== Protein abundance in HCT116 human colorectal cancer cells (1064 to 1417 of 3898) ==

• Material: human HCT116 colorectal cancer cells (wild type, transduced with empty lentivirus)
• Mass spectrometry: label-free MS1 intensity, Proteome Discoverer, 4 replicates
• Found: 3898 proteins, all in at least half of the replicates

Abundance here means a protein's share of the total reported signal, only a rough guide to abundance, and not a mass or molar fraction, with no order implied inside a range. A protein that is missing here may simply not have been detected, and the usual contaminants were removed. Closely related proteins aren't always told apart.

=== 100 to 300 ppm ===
gene	protein id
ACACA	Q13085
ACOT9	Q9Y305
AFG3L2	Q9Y4W6
AIP	O00170
AKR7A2	O43488
ALDH1B1	P30837
ARL3	P36405
ARPC1B	O15143
ATP2B1	P20020
ATP5ME	P56385
ATP6V1C1	P21283
BRIX1	Q8TDN6
CAMK2D	Q13557
CLNS1A	P54105
COPS2	P61201
COPS4	Q9BT78
CORO1B	Q9BR76
CORO1C	Q9ULV4
CTSB	P07858
DCTPP1	Q9H773
DNAJC8	O75937
EFHD2	Q96C19
EHD4	Q9H223
EMG1	Q92979
EPS8L2	Q9H6S3
ESYT1	Q9BSJ8
EXOC1	Q9NV70
GBF1	Q92538
GDA	Q9Y2T3
GRB2	P62993
GSS	P48637
H2AC21	Q8IUE6
HCFC1	P51610
HDAC1	Q13547
HDAC2	Q92769
HEXIM1	O94992
HNRNPH2	P55795
HP1BP3	Q5SSJ5
HSPA14	Q0VDF9
HYPK	Q9NX55
IDH2	P48735
ITPA	Q9BY32
KPNA6	O60684
LAMTOR5	O43504
LGALS3	P17931
MACF1	Q9UPN3
MDC1	Q14676
MRPL44	Q9H9J2
MTPN	P58546
MTREX	P42285
NAA50	Q9GZZ1
NANS	Q9NR45
NOL11	Q9H8H0
NUP133	Q8WUM0
NUP98	P52948
PDS5A	Q29RF7
PFDN2	Q9UHV9
PFDN4	Q9NQP4
PGAM5	Q96HS1
POLR2B	P30876
PPA2	Q9H2U2
PPP3CA	Q08209
PPP6R3	Q5H9R7
PRKACA	P17612
PRPF4	O43172
PRPF6	O94906
PSPC1	Q8WXF1
RAP1B	P61224
RBM4	Q9BWF3
RBP1	P09455
RNPEP	Q9H4A4
RPL36AL	Q969Q0
RPS27L	Q71UM5
RRP9	O43818
RTRAF	Q9Y224
S100A13	Q99584
SART3	Q15020
SBDS	Q9Y3A5
SDF4	Q9BRK5
SEC23A	Q15436
SMC1A	Q14683
SNRPE	P62304
SNU13	P55769
SPAG9	O60271
SRSF5	Q13243
STAU1	O95793
SUGP1	Q8IWZ8
SUN2	Q9UH99
SUPT5H	O00267
TCEA1	P23193
THOP1	P52888
TNPO3	Q9Y5L0
TOR1AIP1	Q5JTV8
TP53BP1	Q12888
TRIM72	Q6ZMU5
TUBB2A	Q13885
TUBG1	P23258
TXNDC17	Q9BRA2
UBTF	P17480
USP39	Q53GS9
VBP1	P61758
VTA1	Q9NP79
YARS2	Q9Y2Z4
ZC3HAV1	Q7Z2W4

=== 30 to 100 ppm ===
gene	protein id
ACAA1	P09110
ACAT2	Q9BWD1
ACOX1	Q15067
ACSL4	O60488
ACTL6A	O96019
AGK	Q53H12
AGL	P35573
AHCTF1	Q8WYP5
AIMP2	Q13155
AKAP8	O43823
AP1G1	O43747
AP3M1	Q9Y2T2
ARFIP1	P53367
ATAD3B	Q5T9A4
ATP5F1D	P30049
ATP5MG	O75964
ATP5PF	P18859
ATP6V1E1	P36543
ATXN10	Q9UBB4
ATXN2L	Q8WWM7
BAIAP2	Q9UQB8
BAIAP2L1	Q9UHR4
BAZ1B	Q9UIG0
BID	P55957
BLVRA	P53004
BYSL	Q13895
BZW2	Q9Y6E2
CARHSP1	Q9Y2V2
CAV1	Q03135
CBX5	P45973
CCDC124	Q96CT7
CDC42	P60953
CLPP	Q16740
CNN3	Q15417
CNOT1	A5YKK6
CNP	P09543
CNPY2	Q9Y2B0
COPS6	Q7L5N1
COX5B	P10606
CPSF2	Q9P2I0
CRKL	P46109
CSTF3	Q12996
CTBP1	Q13363
CUL1	Q13616
CUL4B	Q13620
CWF19L1	Q69YN2
DAP3	P51398
DARS2	Q6PI48
DDX54	Q8TDD1
DIABLO	Q9NR28
DLST	P36957
DNAJC7	Q99615
DNPEP	Q9ULA0
DNTTIP2	Q5QJE6
DPF2	Q92785
DSG2	Q14126
DYNC1I2	Q13409
DYNC1LI1	Q9Y6G9
EBNA1BP2	Q99848
EHD2	Q9NZN4
EIF2A	Q9BY44
EIF4E	P06730
ELOB	Q15370
ELP1	O95163
EMD	P50402
EML4	Q9HC35
ENAH	Q8N8S7
ERH	P84090
ERP44	Q9BS26
EXOSC2	Q13868
EXOSC7	Q15024
FAM120A	Q9NZB2
FANCA	O15360
FKBP1A	P62942
FLII	Q13045
GAMT	Q14353
GAPVD1	Q14C86
GAR1	Q9NY12
GCLC	P48506
GLO1	Q04760
GOLGB1	Q14789
GSTK1	Q9Y2Q3
H1-0	P07305
HBS1L	Q9Y450
HM13	Q8TCT9
HMOX2	P30519
HNRNPH3	P31942
HSPBP1	Q9NZL4
HTATSF1	O43719
IDH3B	O43837
IDH3G	P51553
IFITM3	Q01628
IMPA1	P29218
IMPDH1	P20839
IPO4	Q8TEX9
IPO9	Q96P70
ITGA3	P26006
ITGA6	P23229
KIF4A	O95239
KLC2	Q9H0B6
KRAS	P01116
LGALS3BP	Q08380
LLGL2	Q6P1M3
LSM4	Q9Y4Z0
LUC7L3	O95232
MAGOH	P61326
MANF	P55145
MAPT	P10636
MAVS	Q7Z434
MCFD2	Q8NI22
MDN1	Q9NU22
ME1	P48163
METAP2	P50579
MLEC	Q14165
MMS19	Q96T76
MORF4L1	Q9UBU8
MPHOSPH10	O00566
MRPL4	Q9BYD3
MRPS27	Q92552
MRPS31	Q92665
MSH6	P52701
MSI2	Q96DH6
MTA2	O94776
NAE1	Q13564
NAPRT	Q6XQN6
NAXE	Q8NCW5
NCBP1	Q09161
NDUFA10	O95299
NEDD8	Q15843
NFKB2	Q00653
NIBAN2	Q96TA1
NIF3L1	Q9GZT8
NMT1	P30419
NOL6	Q9H6R4
NOP14	P78316
NOP16	Q9Y3C1
NOSIP	Q9Y314
NPLOC4	Q8TAT6
NT5C	Q8TCD5
NT5DC1	Q5TFE4
NUCKS1	Q9H1E3
NUFIP2	Q7Z417
NUP107	P57740
NUP160	Q12769
NUP210	Q8TEM1
NUP85	Q9BW27
NXN	Q6DKJ4
OGFR	Q9NZT2
OSBP	P22059
P4HA1	P13674
PAFAH1B3	Q15102
PDCD5	O14737
PDE12	Q6L8Q7
PDHX	O00330
PDLIM1	O00151
PDXDC1	Q6P996
PITPNB	P48739
PLRG1	O43660
PMPCA	Q10713
POLR1G	O15446
POLR2A	P24928
PPFIBP1	Q86W92
PPP1CB	P62140
PPP1R12A	O14974
PPP1R7	Q15435
PPP1R8	Q12972
PPP1R9B	Q96SB3
PPP3R1	P63098
PRP4K	Q13523
PRPF40A	O75400
PRPSAP2	O60256
PSMD10	O75832
PSMD8	P48556
PTCD3	Q96EY7
PTGR1	Q14914
PTPN11	Q06124
PUM3	Q15397
PWP2	Q15269
PXN	P49023
PYCR2	Q96C36
QRICH1	Q2TAL8
RAB10	P61026
RAB2A	P61019
RAD21	O60216
RAD23A	P54725
RAP1GDS1	P52306
RBM14	Q96PK6
RBM28	Q9NW13
RBM8A	Q9Y5S9
RFC2	P35250
RFC5	P40937
RNF20	Q5VTR2
RPA3	P35244
RPL28	P46779
RPL7L1	Q6DKI1
RRP1	P56182
RRS1	Q15050
SAE1	Q9UBE0
SAR1A	Q9NR31
SARS2	Q9NP81
SART1	O43290
SCD	O00767
SCP2	P22307
SCRIB	Q14160
SCRN2	Q96FV2
SEPTIN10	Q9P0V9
SEPTIN11	Q9NVA2
SF3A2	Q15428
SH3KBP1	Q96B97
SKIC8	Q9GZS3
SLC16A3	O15427
SLC25A6	P12236
SLIRP	Q9GZT3
SMAP	O00193
SMARCC1	Q92922
SMC2	O95347
SMC3	Q9UQE7
SMC4	Q9NTJ3
SMU1	Q2TAY7
SNRPA	P09012
SNRPF	P62306
SPR	P35270
SQSTM1	Q13501
SRSF11	Q05519
SSR1	P43307
STK24	Q9Y6E0
STK39	Q9UEW8
STXBP2	Q15833
TAF15	Q92804
TCOF1	Q13428
TIAL1	Q01085
TIMM23	O14925
TMED4	Q7Z7H5
TMED9	Q9BVK6
TOMM34	Q15785
TOP2A	P11388
TRMT10C	Q7L0Y3
TSFM	P43897
TSNAX	Q99598
UBA3	Q8TBC4
UBE2M	P61081
UCHL3	P15374
UQCR10	Q9UDW1
UROD	P06132
USP11	P51784
VAPA	Q9P0L0
VRK1	Q99986
WDR75	Q8IWA0
ZNF207	O43670
ZRANB2	O95218